BANK1 (B-cell scaffold protein with ankyrin repeats), Homo sapiens

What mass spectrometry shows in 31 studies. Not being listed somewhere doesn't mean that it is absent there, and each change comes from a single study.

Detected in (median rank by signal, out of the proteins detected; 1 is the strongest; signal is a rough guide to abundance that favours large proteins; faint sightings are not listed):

  B cells — rank 63 of 2900 (3 studies, 50 to 1200)
  blood platelets — rank 840 of 3700 (2 studies, 480 to 1200)
  tonsil — rank 1500 of 5000 (1 study)
  peripheral blood mononuclear cells — rank 1800 of 6100 (4 studies, 1300 to 3800)
  platelets — rank 1500 of 3500 (4 studies, 440 to 2300)
  sperm — rank 2300 of 5600 (2 studies, 360 to 4300)
  OCI-Ly1 cells — rank 2900 of 7900 (1 study)
  melanoma — rank 3000 of 7300 (1 study)
  chronic lymphocytic leukemia cells — rank 2400 of 3800 (3 studies, 2000 to 2500)
  bone marrow plasma cells — rank 3100 of 5900 (1 study)
  KG-1a cells — rank 4100 of 6000 (1 study)
  SEM cells — rank 5600 of 8100 (1 study)

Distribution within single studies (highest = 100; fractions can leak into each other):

  COG-LL-394h cells 100, KOPN-8 cells 88, MHH-CALL-4 cells 73, SEM cells 66, down to MOLT-3 cells 7

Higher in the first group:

  IFN-γ (24 h) vs no IFN-γ, both with PTP4A1 siRNA, in human NCI-H1944 lung adenocarcinoma cells: 1.5x (n=3)
  IFN-γ (48 h) vs no IFN-γ, both with PTP4A1 siRNA, in human NCI-H1944 lung adenocarcinoma cells: 1.5x (n=3)
  DOT1L inhibitor plus EZH2 inhibitor vs DMSO, in human OCI-Ly18 diffuse large B cell lymphoma cells: quantified only in Combination (n=4)
  DOT1L inhibitor plus EZH2 inhibitor vs DMSO, in human SU-DHL-6 diffuse large B cell lymphoma cells: quantified only in Combination (n=4)
  reconditioning with whole blood vs decellularized, in tissue-engineered human veins: 1.3x (n=15)

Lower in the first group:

  EBV infection (2 days) vs uninfected, in primary B cells isolated from human peripheral blood and cultured: 2x (n=3)
  EBV infection (4 days) vs uninfected, in primary B cells isolated from human peripheral blood and cultured: 7.9x (n=3)
  EBV infection (7 days) vs uninfected, in primary B cells isolated from human peripheral blood and cultured: 13x (n=3)
  EBV infection (14 days) vs uninfected, in primary B cells isolated from human peripheral blood and cultured: 23x (n=3)
  EBV infection (28 days) vs uninfected, in primary B cells isolated from human peripheral blood and cultured: 39x (n=3)
  12 h after BCR stimulation vs before stimulation, in primary chronic lymphocytic leukemia B cells from peripheral blood of patients, cultured ex vivo: 2x (n=6)
  24 h after BCR stimulation vs before stimulation, in primary chronic lymphocytic leukemia B cells from peripheral blood of patients, cultured ex vivo: 2.6x (n=6)
  48 h after BCR stimulation vs before stimulation, in primary chronic lymphocytic leukemia B cells from peripheral blood of patients, cultured ex vivo: 2.4x (n=6)
  96 h after BCR stimulation vs before stimulation, in primary chronic lymphocytic leukemia B cells from peripheral blood of patients, cultured ex vivo: 2.6x (n=6)
  CTCF degradation by IAA (24 h) vs untreated, in human SEM B-cell acute lymphoblastic leukemia cells carrying an auxin-inducible degron on CTCF: 1.9x (n=3)
  CTCF degradation by IAA (48 h) vs untreated, in human SEM B-cell acute lymphoblastic leukemia cells carrying an auxin-inducible degron on CTCF: 1.8x (n=3)

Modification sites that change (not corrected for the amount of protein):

  S542 phosphorylation (Q8NDB2): CRP-XL (10 µg/ml, 5 min) vs resting, in washed blood platelets from healthy adult volunteers: 6.8x higher (n=5)
  T674 phosphorylation (Q8NDB2): 10% serum (10 min) vs untreated, in human ML-1 cells: 9.4x lower (n=4)
  Y630 phosphotyrosine (Q8NDB2): BTK L528W vs wild-type BTK, both DMSO-treated, in human TMD8 lymphoma cells expressing BTK: 2.8x higher (n=2)
  Y630 phosphotyrosine (Q8NDB2): pirtobrutinib vs DMSO in BTK L528W cells, in human TMD8 lymphoma cells expressing BTK: 1.9x lower (n=3)
  Y737 phosphotyrosine (Q8NDB2): CRP-XL (10 µg/ml, 5 min) vs resting, in washed blood platelets from healthy adult volunteers: 1.4x higher (n=5)
  Y737 tyrosine phosphorylation (Q8NDB2): CSK inhibitor (120 min) vs DMSO, in human HBL1 B-cell lymphoma cells: 2.4x lower (n=3)